Title: Icam1 knockout versus control in mouse OT-I CD8 T cells after 24 h CD3 stimulation

Cultured CD8 T cells from OT-I/Cas9 mice were transduced with a guide RNA against Icam1 or a control guide, then re-stimulated for 24 h with plate-bound CD3 antibody. ICAM1 is an adhesion molecule that binds the integrin LFA-1. On activated T cells it mediates homotypic clustering, in which T cells bind one another, and loss of Icam1 was found to increase T cell expansion and effector function after stimulation.

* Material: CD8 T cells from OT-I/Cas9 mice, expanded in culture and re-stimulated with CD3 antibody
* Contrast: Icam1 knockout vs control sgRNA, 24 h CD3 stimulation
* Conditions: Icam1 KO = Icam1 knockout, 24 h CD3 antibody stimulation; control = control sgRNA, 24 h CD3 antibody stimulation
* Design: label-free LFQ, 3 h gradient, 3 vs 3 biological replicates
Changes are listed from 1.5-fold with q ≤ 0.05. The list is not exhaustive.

Of 3562 proteins tested, 4 were higher and 1 lower in “Icam1 KO” than in “control”.

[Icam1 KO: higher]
Gene	Protein id	Protein name	Fold change
Xcl1	P47993	Lymphotactin	3.2-fold
Gem	P55041	GTP-binding protein GEM	2.3-fold
Il3	P01586	Interleukin-3	2.2-fold
Tgm2	P21981	Protein-glutamine gamma-glutamyltransferase 2	1.6-fold

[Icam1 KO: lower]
Symbol	Accession	Description	Fold change
Icam1	P13597	Intercellular adhesion molecule 1	3.5-fold

Icam1 itself is among the proteins that differ significantly between the groups. It is reduced rather than eliminated, as expected for a CRISPR knockout in a pooled, non-clonal population. The proteins that rise include lymphotactin (Xcl1), interleukin-3 and the GTPase GEM, and XCL1 and IL-3 are both secreted products of activated T cells.